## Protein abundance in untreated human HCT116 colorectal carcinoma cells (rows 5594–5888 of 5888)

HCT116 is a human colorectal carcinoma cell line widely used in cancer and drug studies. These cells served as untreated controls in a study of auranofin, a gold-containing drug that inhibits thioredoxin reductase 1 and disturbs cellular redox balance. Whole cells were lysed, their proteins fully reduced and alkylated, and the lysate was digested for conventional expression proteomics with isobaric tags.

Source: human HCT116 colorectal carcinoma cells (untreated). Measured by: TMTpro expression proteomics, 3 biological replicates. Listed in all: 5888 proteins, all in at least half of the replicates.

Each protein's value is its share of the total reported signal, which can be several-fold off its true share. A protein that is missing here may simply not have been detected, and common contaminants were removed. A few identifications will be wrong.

* TUBE1, Tubulin epsilon chain: 1.4 ppm
* RICTOR, Rapamycin-insensitive companion of mTOR: 1.4 ppm
* RAMAC, RNA guanine-N7 methyltransferase activating subunit: 1.4 ppm
* CDK13, Cyclin-dependent kinase 13: 1.3 ppm
* DNA2, DNA replication ATP-dependent helicase/nuclease DNA2: 1.3 ppm
* LGALS8, Galectin-8: 1.3 ppm
* LPIN3, Phosphatidate phosphatase LPIN3: 1.3 ppm
* GTPBP6, Putative GTP-binding protein 6: 1.3 ppm
* EED, Polycomb protein EED: 1.3 ppm
* STN1, CST complex subunit STN1: 1.3 ppm
* AP4E1, AP-4 complex subunit epsilon-1: 1.3 ppm
* BTBD1, BTB/POZ domain-containing protein 1: 1.3 ppm
* MICALL1, MICAL-like protein 1: 1.3 ppm
* PIK3R1, Phosphatidylinositol 3-kinase regulatory subunit alpha: 1.3 ppm
* PRRX2, Paired mesoderm homeobox protein 2: 1.3 ppm
* ZNF410, Zinc finger protein 410: 1.3 ppm
* CDT1, DNA replication factor Cdt1: 1.3 ppm
* STX8, Syntaxin-8: 1.3 ppm
* PIKFYVE, 1-phosphatidylinositol 3-phosphate 5-kinase: 1.3 ppm
* QPCTL, Glutaminyl-peptide cyclotransferase-like protein: 1.3 ppm
* LAMB2, Laminin subunit beta-2: 1.3 ppm
* ARRDC1, Arrestin domain-containing protein 1: 1.3 ppm
* RALYL, RNA-binding Raly-like protein: 1.3 ppm
* R3HDM1, R3H domain-containing protein 1: 1.2 ppm
* ARHGEF12, Rho guanine nucleotide exchange factor 12: 1.2 ppm
* MED22, Mediator of RNA polymerase II transcription subunit 22: 1.2 ppm
* SCAND1, SCAN domain-containing protein 1: 1.2 ppm
* MED25, Mediator of RNA polymerase II transcription subunit 25: 1.2 ppm
* CSNK1E, Casein kinase I isoform epsilon: 1.2 ppm
* GPR180, Integral membrane protein GPR180: 1.2 ppm
* LGALSL, Galectin-related protein: 1.2 ppm
* VMA12, Vacuolar ATPase assembly protein VMA12: 1.2 ppm
* MYL9, Myosin regulatory light polypeptide 9: 1.2 ppm
* PITPNM1, Membrane-associated phosphatidylinositol transfer protein 1: 1.2 ppm
* FHIP2B, FHF complex subunit HOOK-interacting protein 2B: 1.2 ppm
* CENPK, Centromere protein K: 1.2 ppm
* TET2, Methylcytosine dioxygenase TET2: 1.2 ppm
* ERCC5, DNA excision repair protein ERCC-5: 1.2 ppm
* TNFRSF10B, Tumor necrosis factor receptor superfamily member 10B: 1.2 ppm
* RAB4B, Ras-related protein Rab-4B: 1.2 ppm
* PAM, Peptidyl-glycine alpha-amidating monooxygenase: 1.2 ppm
* ZZEF1, Zinc finger ZZ-type and EF-hand domain-containing protein 1: 1.2 ppm
* TXNRD3, Thioredoxin reductase 3: 1.2 ppm
* BEND3, BEN domain-containing protein 3: 1.2 ppm
* ARAP3, Arf-GAP with Rho-GAP domain, ANK repeat and PH domain-containing protein 3: 1.2 ppm
* HPS5, BLOC-2 complex member HPS5: 1.2 ppm
* TMOD2, Tropomodulin-2: 1.2 ppm
* ARHGAP5, Rho GTPase-activating protein 5: 1.2 ppm
* CASKIN2, Caskin-2: 1.2 ppm
* MTURN, Maturin: 1.2 ppm
* UBN2, Ubinuclein-2: 1.2 ppm
* APEX2, DNA-(apurinic or apyrimidinic site) endonuclease 2: 1.2 ppm
* TOR2A, Torsin-2A: 1.2 ppm
* FLT4, Vascular endothelial growth factor receptor 3: 1.2 ppm
* MBLAC2, Acyl-coenzyme A thioesterase MBLAC2: 1.2 ppm
* TANC2, Protein TANC2: 1.2 ppm
* SAMD4B, Protein Smaug homolog 2: 1.2 ppm
* PLSCR3, Phospholipid scramblase 3: 1.2 ppm
* DOCK6, Dedicator of cytokinesis protein 6: 1.1 ppm
* PARPBP, PCNA-interacting partner: 1.1 ppm
* SFXN3, Sideroflexin-3: 1.1 ppm
* SCD5, Stearoyl-CoA desaturase 5: 1.1 ppm
* BHLHA15, Class A basic helix-loop-helix protein 15: 1.1 ppm
* PBXIP1, Pre-B-cell leukemia transcription factor-interacting protein 1: 1.1 ppm
* CENPI, Centromere protein I: 1.1 ppm
* PTBP2, Polypyrimidine tract-binding protein 2: 1.1 ppm
* LATS1, Serine/threonine-protein kinase LATS1: 1.1 ppm
* SETD2, Histone-lysine N-methyltransferase SETD2: 1.1 ppm
* REEP1, Receptor expression-enhancing protein 1: 1.1 ppm
* LONP2, Lon protease homolog 2, peroxisomal: 1.1 ppm
* NRF1, Nuclear respiratory factor 1: 1.1 ppm
* XRCC3, DNA repair protein XRCC3: 1.1 ppm
* UBR3, E3 ubiquitin-protein ligase UBR3: 1.1 ppm
* SOS1, Son of sevenless homolog 1: 1.1 ppm
* CXXC1, CXXC-type zinc finger protein 1: 1.1 ppm
* MSL1, Male-specific lethal 1 homolog: 1.1 ppm
* SEL1L, Protein sel-1 homolog 1: 1.1 ppm
* OTUD7B, OTU domain-containing protein 7B: 1.1 ppm
* DAPK3, Death-associated protein kinase 3: 1.1 ppm
* HMGXB3, HMG domain-containing protein 3: 1.1 ppm
* FBXO21, F-box only protein 21: 1.1 ppm
* NVL, Nuclear valosin-containing protein-like: 1.1 ppm
* SCFD2, Sec1 family domain-containing protein 2: 1.1 ppm
* CDCA7, Cell division cycle-associated protein 7: 1 ppm
* PPTC7, Protein phosphatase PTC7 homolog: 1 ppm
* MFF, Mitochondrial fission factor: 1 ppm
* RNF41, E3 ubiquitin-protein ligase NRDP1: 1 ppm
* LCP1, Plastin-2: 1 ppm
* SLC27A1, Long-chain fatty acid transport protein 1: 1 ppm
* NGLY1, Peptide-N(4)-(N-acetyl-beta-glucosaminyl)asparagine amidase: 1 ppm
* PRKX, cAMP-dependent protein kinase catalytic subunit PRKX: 1 ppm
* JADE1, Protein Jade-1: 1 ppm
* METTL2B, tRNA N(3)-cytidine methyltransferase METTL2B: 0.99 ppm
* MED11, Mediator of RNA polymerase II transcription subunit 11: 0.99 ppm
* EDEM3, ER degradation-enhancing alpha-mannosidase-like protein 3: 0.98 ppm
* STK25, Serine/threonine-protein kinase 25: 0.98 ppm
* UBE2E3, Ubiquitin-conjugating enzyme E2 E3: 0.98 ppm
* MAPKAPK5, MAP kinase-activated protein kinase 5: 0.97 ppm
* S100A8, Protein S100-A8: 0.97 ppm
* PAN3, PAN2-PAN3 deadenylation complex subunit PAN3: 0.96 ppm
* WFS1, Wolframin: 0.96 ppm
* FOXO1, Forkhead box protein O1: 0.96 ppm
* YIPF3, Protein YIPF3: 0.94 ppm
* AGPAT1, 1-acyl-sn-glycerol-3-phosphate acyltransferase alpha: 0.94 ppm
* AEBP2, Zinc finger protein AEBP2: 0.92 ppm
* ALAD, Delta-aminolevulinic acid dehydratase: 0.92 ppm
* MON1A, Vacuolar fusion protein MON1 homolog A: 0.91 ppm
* FEM1A, Protein fem-1 homolog A: 0.91 ppm
* NAT1, Arylamine N-acetyltransferase 1: 0.91 ppm
* DHRS11, Dehydrogenase/reductase SDR family member 11: 0.91 ppm
* HERPUD1, Homocysteine-responsive endoplasmic reticulum-resident ubiquitin-like domain member 1 protein: 0.91 ppm
* CLASP2, CLIP-associating protein 2: 0.91 ppm
* PRKAB2, 5'-AMP-activated protein kinase subunit beta-2: 0.91 ppm
* ZSWIM8, Zinc finger SWIM domain-containing protein 8: 0.9 ppm
* SEC61G, Protein transport protein Sec61 subunit gamma: 0.89 ppm
* SLC12A7, Solute carrier family 12 member 7: 0.89 ppm
* RNF123, E3 ubiquitin-protein ligase RNF123: 0.89 ppm
* TOR1B, Torsin-1B: 0.88 ppm
* FADS1, Acyl-CoA (8-3)-desaturase: 0.87 ppm
* BRD9, Bromodomain-containing protein 9: 0.86 ppm
* INTS6, Integrator complex subunit 6: 0.86 ppm
* RBM47, RNA-binding protein 47: 0.85 ppm
* CLCC1, Chloride channel CLIC-like protein 1: 0.85 ppm
* NGRN, Neugrin: 0.85 ppm
* ZNF791, Zinc finger protein 791: 0.84 ppm
* ZNF131, Zinc finger protein 131: 0.83 ppm
* COX7C, Cytochrome c oxidase subunit 7C, mitochondrial: 0.82 ppm
* SNAP91, Clathrin coat assembly protein AP180: 0.81 ppm
* USF1, Upstream stimulatory factor 1: 0.81 ppm
* MEN1, Menin: 0.8 ppm
* SLC35E1, Solute carrier family 35 member E1: 0.8 ppm
* CEP192, Centrosomal protein of 192 kDa: 0.8 ppm
* VSIR, V-type immunoglobulin domain-containing suppressor of T-cell activation: 0.8 ppm
* REEP4, Receptor expression-enhancing protein 4: 0.8 ppm
* APAF1, Apoptotic protease-activating factor 1: 0.79 ppm
* TTF1, Transcription termination factor 1: 0.78 ppm
* ZNF846, Zinc finger protein 846: 0.78 ppm
* C3orf20, Uncharacterized protein C3orf20: 0.78 ppm
* ZNF568, Zinc finger protein 568: 0.78 ppm
* MST1R, Macrophage-stimulating protein receptor: 0.78 ppm
* STX16, Syntaxin-16: 0.77 ppm
* AFAP1, Actin filament-associated protein 1: 0.77 ppm
* ANKRD11, Ankyrin repeat domain-containing protein 11: 0.77 ppm
* ST13P4, Putative protein FAM10A4: 0.77 ppm
* TRIML2, Probable E3 ubiquitin-protein ligase TRIML2: 0.76 ppm
* ATP2A1, Sarcoplasmic/endoplasmic reticulum calcium ATPase 1: 0.76 ppm
* TIMELESS, Protein timeless homolog: 0.76 ppm
* MICAL2, [F-actin]-monooxygenase MICAL2: 0.75 ppm
* PARP14, Protein mono-ADP-ribosyltransferase PARP14: 0.75 ppm
* POLR1F, DNA-directed RNA polymerase I subunit RPA43: 0.75 ppm
* LAMTOR3, Ragulator complex protein LAMTOR3: 0.74 ppm
* SESTD1, SEC14 domain and spectrin repeat-containing protein 1: 0.74 ppm
* TNFAIP2, Tumor necrosis factor alpha-induced protein 2: 0.73 ppm
* ALKBH4, Alpha-ketoglutarate-dependent dioxygenase alkB homolog 4: 0.73 ppm
* VAMP2, Vesicle-associated membrane protein 2: 0.73 ppm
* AP3M2, AP-3 complex subunit mu-2: 0.72 ppm
* WWTR1, WW domain-containing transcription regulator protein 1: 0.72 ppm
* MYC, Myc proto-oncogene protein: 0.71 ppm
* AP1S2, AP-1 complex subunit sigma-2: 0.71 ppm
* ITGA5, Integrin alpha-5: 0.71 ppm
* KIF6, Kinesin-like protein KIF6: 0.7 ppm
* UBAC2, Ubiquitin-associated domain-containing protein 2: 0.7 ppm
* CDCA4, Cell division cycle-associated protein 4: 0.69 ppm
* RLIM, E3 ubiquitin-protein ligase RLIM: 0.69 ppm
* NR2F6, Nuclear receptor subfamily 2 group F member 6: 0.69 ppm
* PPDPF, Pancreatic progenitor cell differentiation and proliferation factor: 0.68 ppm
* ZNHIT2, Zinc finger HIT domain-containing protein 2: 0.68 ppm
* MLXIP, MLX-interacting protein: 0.68 ppm
* FMNL3, Formin-like protein 3: 0.67 ppm
* ALKBH1, Nucleic acid dioxygenase ALKBH1: 0.67 ppm
* MAGEA13P, Putative MAGE domain-containing protein MAGEA13P: 0.66 ppm
* KIF16B, Kinesin-like protein KIF16B: 0.66 ppm
* PCSK9, Proprotein convertase subtilisin/kexin type 9: 0.66 ppm
* VPS13D, Intermembrane lipid transfer protein VPS13D: 0.65 ppm
* ZNF334, Zinc finger protein 334: 0.65 ppm
* PSMC3IP, Homologous-pairing protein 2 homolog: 0.65 ppm
* MAP3K6, Mitogen-activated protein kinase kinase kinase 6: 0.64 ppm
* VCPKMT, Protein N-lysine methyltransferase METTL21D: 0.63 ppm
* PPP1R37, Protein phosphatase 1 regulatory subunit 37: 0.62 ppm
* SERGEF, Secretion-regulating guanine nucleotide exchange factor: 0.61 ppm
* MGST3, Glutathione S-transferase 3, mitochondrial: 0.6 ppm
* CDR2, Cerebellar degeneration-related protein 2: 0.6 ppm
* FHIP1B, FHF complex subunit HOOK-interacting protein 1B: 0.6 ppm
* GRHL2, Grainyhead-like protein 2 homolog: 0.6 ppm
* PPIAL4H, Peptidyl-prolyl cis-trans isomerase A-like 4H: 0.59 ppm
* RPUSD3, Mitochondrial mRNA pseudouridine synthase RPUSD3: 0.59 ppm
* TCF12, Transcription factor 12: 0.59 ppm
* GCFC2, Intron Large complex component GCFC2: 0.58 ppm
* TEAD3, Transcriptional enhancer factor TEF-5: 0.58 ppm
* GPATCH2L, G patch domain-containing protein 2-like: 0.58 ppm
* MAT1A, S-adenosylmethionine synthase isoform type-1: 0.56 ppm
* TMED5, Transmembrane emp24 domain-containing protein 5: 0.54 ppm
* KIF5C, Kinesin heavy chain isoform 5C: 0.53 ppm
* KLC4, Kinesin light chain 4: 0.53 ppm
* TNIP2, TNFAIP3-interacting protein 2: 0.53 ppm
* ACTR3B, Actin-related protein 3B: 0.53 ppm
* NFIX, Nuclear factor 1 X-type: 0.52 ppm
* MAN2B2, Epididymis-specific alpha-mannosidase: 0.52 ppm
* TOR4A, Torsin-4A: 0.52 ppm
* DAGLB, Diacylglycerol lipase-beta: 0.51 ppm
* RSPRY1, RING finger and SPRY domain-containing protein 1: 0.51 ppm
* EXOC3, Exocyst complex component 3: 0.5 ppm
* STK11IP, Serine/threonine-protein kinase 11-interacting protein: 0.5 ppm
* ESPL1, Separin: 0.5 ppm
* RUNX1, Runt-related transcription factor 1: 0.5 ppm
* HDAC4, Histone deacetylase 4: 0.5 ppm
* ABL1, Tyrosine-protein kinase ABL1: 0.5 ppm
* NEURL4, Neuralized-like protein 4: 0.49 ppm
* ZNF587, Zinc finger protein 587: 0.49 ppm
* PDP2, [Pyruvate dehydrogenase [acetyl-transferring]]-phosphatase 2, mitochondrial: 0.49 ppm
* ERCC2, General transcription and DNA repair factor IIH helicase subunit XPD: 0.48 ppm
* KAT7, Histone acetyltransferase KAT7: 0.47 ppm
* ULK3, Serine/threonine-protein kinase ULK3: 0.47 ppm
* AFF4, AF4/FMR2 family member 4: 0.47 ppm
* ENOX1, Ecto-NOX disulfide-thiol exchanger 1: 0.46 ppm
* MARCHF6, E3 ubiquitin-protein ligase MARCHF6: 0.46 ppm
* FANCL, E3 ubiquitin-protein ligase FANCL: 0.46 ppm
* TAOK2, Serine/threonine-protein kinase TAO2: 0.46 ppm
* DVL3, Segment polarity protein dishevelled homolog DVL-3: 0.45 ppm
* KDM5A, Lysine-specific demethylase 5A: 0.45 ppm
* ARMC5, Armadillo repeat-containing protein 5: 0.44 ppm
* PIK3R2, Phosphatidylinositol 3-kinase regulatory subunit beta: 0.44 ppm
* OSMR, Oncostatin-M-specific receptor subunit beta: 0.43 ppm
* FRY, Protein furry homolog: 0.43 ppm
* GIGYF1, GRB10-interacting GYF protein 1: 0.43 ppm
* TUBB8B, Tubulin beta 8B: 0.41 ppm
* TSC22D3, TSC22 domain family protein 3: 0.41 ppm
* CEP95, Centrosomal protein of 95 kDa: 0.41 ppm
* HELZ, Probable helicase with zinc finger domain: 0.41 ppm
* ZNF668, Zinc finger protein 668: 0.41 ppm
* TM9SF1, Transmembrane 9 superfamily member 1: 0.41 ppm
* GHDC, GH3 domain-containing protein: 0.4 ppm
* TBC1D8B, TBC1 domain family member 8B: 0.38 ppm
* CLPTM1, Putative lipid scramblase CLPTM1: 0.38 ppm
* TAPBP, Tapasin: 0.37 ppm
* PGAM2, Phosphoglycerate mutase 2: 0.37 ppm
* MFSD10, Major facilitator superfamily domain-containing protein 10: 0.37 ppm
* PRKCG, Protein kinase C gamma type: 0.37 ppm
* FGD4, FYVE, RhoGEF and PH domain-containing protein 4: 0.37 ppm
* TUFT1, Tuftelin: 0.37 ppm
* PPIAL4C, Peptidyl-prolyl cis-trans isomerase A-like 4C: 0.36 ppm
* CYB5R2, NADH-cytochrome b5 reductase 2: 0.36 ppm
* CTNND2, Catenin delta-2: 0.35 ppm
* SAPCD2, Suppressor APC domain-containing protein 2: 0.35 ppm
* KLHL11, Kelch-like protein 11: 0.35 ppm
* ATP13A3, Polyamine-transporting ATPase 13A3: 0.35 ppm
* MTFMT, Methionyl-tRNA formyltransferase, mitochondrial: 0.34 ppm
* MAPKAPK2, MAP kinase-activated protein kinase 2: 0.32 ppm
* STK17A, Serine/threonine-protein kinase 17A: 0.32 ppm
* LMF2, Lipase maturation factor 2: 0.32 ppm
* WDR20, WD repeat-containing protein 20: 0.32 ppm
* MAP4K2, Mitogen-activated protein kinase kinase kinase kinase 2: 0.31 ppm
* ZFP36L1, mRNA decay activator protein ZFP36L1: 0.31 ppm
* TEAD4, Transcriptional enhancer factor TEF-3: 0.31 ppm
* FGD6, FYVE, RhoGEF and PH domain-containing protein 6: 0.31 ppm
* HIGD2A, HIG1 domain family member 2A, mitochondrial: 0.29 ppm
* RUFY3, Protein RUFY3: 0.28 ppm
* KMT2D, Histone-lysine N-methyltransferase 2D: 0.28 ppm
* TMEM259, Membralin: 0.28 ppm
* WIPI2, WD repeat domain phosphoinositide-interacting protein 2: 0.27 ppm
* CD63, CD63 antigen: 0.27 ppm
* F8A1, 40-kDa huntingtin-associated protein: 0.27 ppm
* THEMIS2, Protein THEMIS2: 0.27 ppm
* TARS3, Threonine--tRNA ligase 2, cytoplasmic: 0.26 ppm
* FBXL6, F-box/LRR-repeat protein 6: 0.26 ppm
* UQCRHL, Cytochrome b-c1 complex subunit 6-like, mitochondrial: 0.26 ppm
* KSR1, Kinase suppressor of Ras 1: 0.26 ppm
* TCTN3, Tectonic-3: 0.26 ppm
* CDKAL1, Threonylcarbamoyladenosine tRNA methylthiotransferase: 0.25 ppm
* POC5, Centrosomal protein POC5: 0.25 ppm
* FBXO38, F-box only protein 38: 0.24 ppm
* POM121C, Nuclear envelope pore membrane protein POM 121C: 0.24 ppm
* SDR39U1, Epimerase family protein SDR39U1: 0.24 ppm
* BICRAL, BRD4-interacting chromatin-remodeling complex-associated protein-like: 0.23 ppm
* ELF1, ETS-related transcription factor Elf-1: 0.23 ppm
* SYT5, Synaptotagmin-5: 0.21 ppm
* GSDME, Gasdermin-E: 0.21 ppm
* ATAT1, Alpha-tubulin N-acetyltransferase 1: 0.19 ppm
* AASS, Alpha-aminoadipic semialdehyde synthase, mitochondrial: 0.19 ppm
* ABCB7, Iron-sulfur clusters transporter ABCB7, mitochondrial: 0.18 ppm
* DMAC2, Distal membrane-arm assembly complex protein 2: 0.18 ppm
* PHLPP1, PH domain leucine-rich repeat-containing protein phosphatase 1: 0.17 ppm
* CCDC77, Coiled-coil domain-containing protein 77: 0.17 ppm
* FAM8A1, Protein FAM8A1: 0.17 ppm
* MIDEAS, Mitotic deacetylase-associated SANT domain protein: 0.17 ppm
* EEIG2, EEIG family member 2: 0.17 ppm
* SREBF1, Sterol regulatory element-binding protein 1: 0.16 ppm
* CHLSN, Protein cholesin: 0.14 ppm
* BMP2K, BMP-2-inducible protein kinase: 0.13 ppm
* HDAC6, Protein deacetylase HDAC6: 0.12 ppm
* RNF115, E3 ubiquitin-protein ligase RNF115: 0.12 ppm
* VCF1, Protein VCF1: 0.12 ppm, found in 2 of 3
* ZNF799, Zinc finger protein 799: 0.093 ppm
* LPCAT3, Lysophospholipid acyltransferase 5: 0.062 ppm, found in 2 of 3
* LARP1B, La-related protein 1B: 0.052 ppm, found in 2 of 3